**fipr-22 (FIP (Fungus-Induced Protein) Related), Caenorhabditis elegans**

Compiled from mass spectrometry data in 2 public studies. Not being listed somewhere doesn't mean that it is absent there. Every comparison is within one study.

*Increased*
UV-B (60 mJ/cm2, 6 h) vs mock treatment [whole L1 larvae of Caenorhabditis elegans (wild type N2)]: 22x (n=5)
UV-B (60 mJ/cm2, 6 h) vs mock treatment [whole L1 larvae of Caenorhabditis elegans lin-52(n771) mutants]: 37x (n=5)
daf-2(e1370) vs wild type, both at day 15 of adulthood [whole adult C. elegans worms]: 3.9x (n=4)

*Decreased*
day 5 vs day 1 of adulthood, wild type [whole adult C. elegans worms]: 1.8x (n=4)